Vesicle transport protein USE1 (USE1) in Homo sapiens [Q9NZ43] (entries 1 to 224 of 448)

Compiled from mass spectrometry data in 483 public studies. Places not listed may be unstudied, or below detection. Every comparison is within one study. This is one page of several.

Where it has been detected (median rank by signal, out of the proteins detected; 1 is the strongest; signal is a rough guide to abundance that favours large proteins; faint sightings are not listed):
  perirhinal cortex	#54 of 4900 (1 study)
  LPS141 cells	#850 of 6600 (1 study)
  soleus muscle	#810 of 5800 (1 study)
  lung microvascular endothelial cells	#1100 of 4600 (1 study)
  proximal tubular epithelial cells	#1500 of 6400 (1 study)
  foreskin fibroblasts	#1600 of 7200 (1 study)
  iPSC-derived midbrain progenitor cells	#1600 of 6700 (1 study)
  muscle-tendon tissue	#1100 of 3000 (1 study)
  blood	#1100 of 3400 (1 study)
  valve interstitial cells	#1900 of 7600 (1 study)
  VL-17A cells	#1700 of 6100 (1 study)
  MFM223 and MDA-MB-231 cells	#1900 of 6900 (1 study)
  AML cells	#1900 of 6300 (2 studies, 360 to 3400)
  exocrine pancreas	#1800 of 5800 (2 studies, 1600 to 2100)
  iPSC-derived cardioids	#1600 of 4600 (1 study)
  1321N1 cells	#2500 of 11000 (1 study)
  Hs 578T cells	#1900 of 5800 (1 study)
  DAOY cells	#2100 of 7000 (1 study)
  mesenchymal stem cells	#2100 of 6900 (2 studies, 1700 to 2500)
  fibroblasts (Homo sapiens with Murine respirovirus)	#2200 of 7300 (1 study)
  dermal fibroblasts	#2000 of 5700 (8 studies, middle half 1800 to 3600)
  PEO1 cells	#2100 of 6300 (1 study)
  prefrontal cortex	#2500 of 8500 (1 study)
  ABC-1 cells	#1600 of 3300 (1 study)
  N/TERT-1 keratinocytes	#2300 of 6900 (1 study)
  OV231 cells	#2300 of 7200 (1 study)
  liver spheroids	#2100 of 5900 (1 study)
  testis	#2100 of 5700 (1 study)
  cancer cell lines	#2300 of 6600 (1 study)
  iPSC-derived dopaminergic neurons	#2600 of 8800 (1 study)
  pancreatic stroma	#2000 of 5300 (1 study)
  temporal artery	#1800 of 4200 (1 study)
  occipital artery	#1900 of 4200 (1 study)
  SK-MEL-28 cells	#3000 of 11000 (1 study)
  THP-1 macrophages (Homo sapiens with Vaccinia virus)	#2500 of 7200 (1 study)
  MRC-5 cells	#2200 of 5900 (1 study)
  exocrine pancreas parenchyma	#2200 of 5900 (1 study)
  skeletal muscle fibers	#1700 of 3200 (1 study)
  retinal pigment epithelium	#2500 of 7100 (1 study)
  platelets	#1900 of 3800 (2 studies, 1800 to 1900)
  iPSC-derived cardiomyocytes	#2400 of 6500 (3 studies, 2300 to 5800)
  MRC-5 cells (Homo sapiens with Simian adenovirus Y25 with Severe acute respiratory syndrome coronavirus 2)	#2300 of 5900 (1 study)
  SK-MEL-2 cells	#2500 of 6600 (1 study)
  pancreatic islets	#2600 of 6900 (1 study)
  cancer-associated fibroblasts	#2500 of 6700 (2 studies, 1700 to 3400)
  sperm	#2600 of 6800 (2 studies, 2200 to 2900)
  stratum corneum	#1900 of 3500 (1 study)
  MDA-MB-468 cells	#3300 of 11000 (1 study)
  synovial membrane	#2600 of 7000 (1 study)
  coronary artery smooth muscle cells	#2000 of 4000 (1 study)
  Flp-In T-REx 293 cells	#2900 of 8300 (1 study)
  BeWo b30 cells	#2000 of 4000 (1 study)
  CaOV3 cells	#2300 of 5000 (1 study)
  HLE-B3 cells	#2200 of 4600 (1 study)
  BT-20 cells	#2900 of 8100 (1 study)
  fibroblasts (Homo sapiens with Human betaherpesvirus 5)	#2700 of 6900 (1 study)
  OVSAHO cells	#2300 of 5000 (1 study)
  T-ALL cells	#2900 of 7500 (1 study)
  IMR-90 cells	#2900 of 7500 (1 study)
  NCI-H2030 cells	#2600 of 6200 (1 study)
  HT-1080 cells	#3000 of 8200 (3 studies, 2900 to 4700)
  pericytes (Homo sapiens with Human immunodeficiency virus 1 with Severe acute respiratory syndrome coronavirus 2)	#2700 of 6500 (1 study)
  pericytes (Homo sapiens with Severe acute respiratory syndrome coronavirus 2)	#2700 of 6500 (1 study)
  mesangial cells	#2700 of 6800 (1 study)
  colorectal tumor	#3000 of 8000 (2 studies, 660 to 5300)
  embryoid bodies	#2800 of 7200 (1 study)
  HMy2.C1R cells	#2900 of 7700 (1 study)
  umbilical vein endothelial cells	#2700 of 6200 (2 studies, 2500 to 2900)
  skin	#1800 of 2800 (2 studies, 600 to 3000)
  LNCaP AI cells	#2800 of 6700 (1 study)
  NB1 cells	#3100 of 8300 (2 studies, 2100 to 4100)
  iPSC-derived astrocytes	#2800 of 6800 (4 studies, 2600 to 4700)
  1BR3-hTERT cells	#3000 of 7400 (1 study)
  HFFF-TERT fibroblasts (Homo sapiens with Human betaherpesvirus 5)	#2900 of 7000 (2 studies, 2100 to 3600)
  glioblastoma cells	#2900 of 7200 (3 studies, 2800 to 5100)
  CD34+ hematopoietic stem/progenitor cells	#2900 of 7000 (1 study)
  hippocampal graft (Homo sapiens with Mus musculus)	#3000 of 7600 (1 study)
  skin organoid epidermis	#2900 of 7100 (1 study)
  Huh7 cells (Homo sapiens with MERS coronavirus)	#2900 of 6900 (1 study)
  pancreatic duct-like organoids	#2200 of 3900 (1 study)
  NCI-H929 cells	#3200 of 8500 (1 study)
  ARPE-19 cells	#3200 of 8300 (1 study)
  myotubes	#2500 of 4800 (1 study)
  colon goblet cells	#2900 of 6800 (1 study)
  kidney cortex	#2800 of 6200 (1 study)
  THP-1 macrophages	#2800 of 6300 (2 studies, 2300 to 3300)
  fibroblasts	#2900 of 6800 (5 studies, 2300 to 3200)
  Huh7 cells	#3100 of 7600 (7 studies, 2500 to 4000)
  HT-29 cells	#3300 of 8300 (4 studies, 1600 to 5000)
  keratinocytes	#2500 of 4900 (1 study)
  breast tumor	#2700 of 5700 (2 studies, 2500 to 2900)
  RERF-LC-KJ cells	#2100 of 3300 (1 study)
  Ramos cells	#3000 of 6800 (1 study)
  skeletal muscle myotubes	#2100 of 3300 (1 study)
  CD4+ CAR-T cells	#2600 of 5100 (1 study)
  stem cell-derived islets	#2500 of 4700 (1 study)
  iPSC-derived astrocytes (Homo sapiens with JC polyomavirus)	#3200 of 7600 (1 study)
  kidney tubular epithelial cells	#3500 of 9200 (1 study)
  Huh7 cells (Homo sapiens with Severe acute respiratory syndrome coronavirus 2)	#3200 of 7600 (1 study)
  iPSC-derived microglia	#2900 of 6500 (1 study)
  blood platelets	#2200 of 3700 (2 studies, 2100 to 2300)
  T47D cells	#2900 of 6400 (2 studies, 2400 to 3500)
  JJN-3 cells	#3400 of 8400 (1 study)
  bone marrow plasma cells	#2600 of 4900 (2 studies, 2300 to 2900)
  SW1990 cells	#3100 of 7000 (1 study)
  TT cells	#3400 of 8100 (1 study)
  fibroblasts (Homo sapiens with human cytomegalovirus)	#3000 of 6600 (1 study)
  tumor	#3000 of 6200 (1 study)
  endothelial colony forming cells	#3400 of 8300 (1 study)
  Ewing sarcoma xenograft tumors (Homo sapiens with Mus musculus)	#2800 of 5600 (1 study)
  astrocytes (Homo sapiens with Human immunodeficiency virus 1 with Severe acute respiratory syndrome coronavirus 2)	#2800 of 5600 (1 study)
  2-cell embryo	#3000 of 6100 (1 study)
  NT2-D1 cells	#2700 of 5000 (1 study)
  SQ20B cells	#2200 of 3200 (1 study)
  midbrain organoids	#3000 of 6300 (1 study)
  pericytes	#3100 of 6500 (1 study)
  osteoblasts	#3200 of 7100 (1 study)
  heart left ventricle	#3200 of 6800 (2 studies, 2900 to 3500)
  iPSC-derived macrophages	#3300 of 7200 (2 studies, 2900 to 3700)
  cardiac fibroblasts	#2500 of 3900 (1 study)
  astrocytes (Homo sapiens with Severe acute respiratory syndrome coronavirus 2)	#2900 of 5600 (1 study)
  placenta barrier model	#3300 of 7000 (1 study)
  blood outgrowth endothelial cells	#3600 of 8300 (1 study)
  Mast97 cells	#3700 of 8700 (1 study)
  prostate cancer cells	#3600 of 8400 (2 studies, 3300 to 3900)
  Jurkat cells	#3200 of 6500 (11 studies, middle half 2800 to 3800)
  bone marrow mesenchymal stromal cells	#3000 of 5800 (1 study)
  K562 cells	#3100 of 6200 (14 studies, middle half 3000 to 3700)
  Purkinje cells	#2300 of 3400 (1 study)
  SNU-423 cells	#3300 of 6600 (1 study)
  293T cells	#3500 of 7600 (1 study)
  skin tumor	#3300 of 6500 (1 study)
  RPMI-8226 cells	#3200 of 6200 (2 studies, 2000 to 4400)
  granulosa cells	#2900 of 5200 (2 studies, 2800 to 3000)
  articular chondrocytes	#3400 of 7200 (1 study)
  astrocytes	#3000 of 5600 (1 study)
  pancreatic cancer cell lines	#2400 of 3500 (1 study)
  A673 cells	#3200 of 6300 (1 study)
  Burkitt lymphoma tumor	#2800 of 4900 (1 study)
  RKO cells	#3400 of 7100 (4 studies, 2900 to 5200)
  H1299 cells	#3500 of 7500 (2 studies, 2900 to 4100)
  GSC456 glioblastoma stem cells	#3400 of 7000 (1 study)
  germinal vesicle oocytes	#3200 of 6000 (1 study)
  293T cells (Homo sapiens with Severe acute respiratory syndrome coronavirus 2)	#3600 of 7600 (1 study)
  CD4+ T cells	#3600 of 7700 (2 studies, 2300 to 4900)
  K029A cells	#3300 of 6300 (1 study)
  A375R cells	#3100 of 5600 (1 study)
  Caco-2 cells	#3500 of 7100 (2 studies)
  pancreatic cancer cells	#3200 of 5900 (2 studies, 2500 to 3900)
  bone marrow mesenchymal stem cells	#3500 of 7100 (1 study)
  MV4-11 cells	#3600 of 7400 (3 studies, 3400 to 4000)
  transplanted colon organoids	#2800 of 4700 (1 study)
  Caco-2 cells (Homo sapiens with Severe acute respiratory syndrome coronavirus 2)	#3600 of 7400 (1 study)
  NALM-6 cells	#3800 of 8100 (1 study)
  colon organoids	#3600 of 7500 (1 study)
  SU.86.86 cells	#3700 of 7900 (1 study)
  A549 cells (Homo sapiens with Influenza A virus)	#3900 of 8800 (2 studies, 3600 to 4300)
  MD55A3 cells	#3700 of 7700 (1 study)
  mammary xenograft tumor (Homo sapiens with Mus musculus)	#3800 of 8100 (1 study)
  SUM159PT cells	#3400 of 6400 (2 studies, 3200 to 3500)
  leukemic stem/progenitor cells	#3700 of 7800 (1 study)
  KURAMOCHI cells	#3000 of 5100 (1 study)
  patient-derived tumoroids	#3400 of 6600 (1 study)
  SEM cells	#3800 of 8100 (1 study)
  organotypic epidermis	#3500 of 6700 (1 study)
  synovial fibroblasts	#3300 of 6000 (1 study)
  SK-MEL-147 cells	#3800 of 8000 (1 study)
  A375 cells	#3500 of 6800 (7 studies, 620 to 5200)
  HUVEC	#3900 of 8500 (3 studies, 3300 to 4200)
  skin fibroblasts	#3200 of 5700 (3 studies, 3000 to 3700)
  LS180 cells	#4500 of 11000 (1 study)
  PC-3 cells	#3600 of 6900 (7 studies, 1700 to 4700)
  MEG-01 cells	#3700 of 7300 (2 studies, 3200 to 4200)
  OCI-Ly1 cells	#3800 of 7900 (1 study)
  SW480 cells	#3700 of 7400 (6 studies, 2200 to 5200)
  HFFF2 cells	#3500 of 6700 (1 study)
  neurons	#3300 of 5800 (1 study)
  U1 cells (Homo sapiens with Human immunodeficiency virus 1)	#3500 of 6400 (1 study)
  heart	#2800 of 4400 (1 study)
  mobilized peripheral blood CD34+ cells	#3900 of 8300 (1 study)
  adrenal gland	#3600 of 6900 (2 studies)
  double-positive cells	#3300 of 5800 (1 study)
  OVCAR-3 cells	#4000 of 8700 (2 studies, 3500 to 4600)
  cerebral organoids	#3800 of 7700 (2 studies, 3200 to 4400)
  cardiac endothelial cells	#4000 of 8400 (1 study)
  bile duct	#3000 of 4600 (1 study)
  Huh7 cells (Homo sapiens with SARS coronavirus)	#3500 of 6500 (1 study)
  liver endothelial cells	#4000 of 8400 (1 study)
  iPSC-derived neural cells	#4000 of 8300 (1 study)
  AsPC-1 cells	#3600 of 6700 (1 study)
  SH-SY5Y cells	#4200 of 9000 (6 studies, 3600 to 5900)
  low-grade serous ovarian carcinoma cell lines	#3300 of 5500 (1 study)
  lung	#4400 of 9800 (2 studies, 3600 to 5100)
  pancreatic neuroendocrine neoplasm	#3700 of 7000 (1 study)
  JHOC-5 cells	#3700 of 6900 (2 studies, 2900 to 4400)
  Kasumi-1 cells	#3200 of 5200 (2 studies, 2300 to 4100)
  iPSC-derived midbrain dopaminergic neurons	#3600 of 6800 (2 studies, 2900 to 4400)
  cortical organoids	#3100 of 4900 (2 studies, 2800 to 3400)
  liver	#3400 of 5800 (8 studies, middle half 2800 to 3600)
  tumor pericytes	#3300 of 5600 (1 study)
  primary hepatocytes	#3300 of 5400 (2 studies, 3200 to 3300)
  giant cell tumor of bone cells	#3700 of 7000 (1 study)
  pancreas	#3500 of 6200 (3 studies, 1200 to 3700)
  hepatocytes	#3200 of 5200 (1 study)
  UT-7 cells	#3400 of 5900 (1 study)
  cultured adipocytes	#3500 of 6000 (1 study)
  A549-ACE2 cells	#3600 of 6300 (1 study)
  HFFF2 cells (Homo sapiens with Human betaherpesvirus 5)	#3700 of 6800 (1 study)
  aortic endothelial cells	#4200 of 8600 (1 study)
  IGROV1 cells	#3200 of 5200 (1 study)
  THP-1 cells	#3500 of 6100 (6 studies, 2500 to 4200)
  A549-ACE2 cells (Homo sapiens with Severe acute respiratory syndrome coronavirus 2)	#3600 of 6300 (1 study)
  KCNR cells	#4200 of 8700 (1 study)
  intestinal organoid monolayers (Homo sapiens with microbial community)	#3600 of 6300 (1 study)
  hTERT RPE-1 cells	#4000 of 7800 (2 studies, 3500 to 4400)
  Calu-3 cells	#3900 of 7400 (2 studies, 3400 to 4400)
  gingival fibroblasts (Homo sapiens with Human alphaherpesvirus 1)	#3300 of 5200 (1 study)
  KG-1a cells	#3500 of 6000 (1 study)
  Merkel cell carcinoma xenograft tumor (Homo sapiens with Mus musculus)	#4700 of 11000 (1 study)
  NCI-H1975 cells	#4000 of 7900 (1 study)
  lung endothelial cells	#4200 of 8500 (1 study)
  MDA-MB-231 cells	#3800 of 7000 (9 studies, middle half 3700 to 4000)
  WM239A cells	#3900 of 7200 (1 study)
  differentiated neural progenitor cells	#3500 of 5900 (1 study)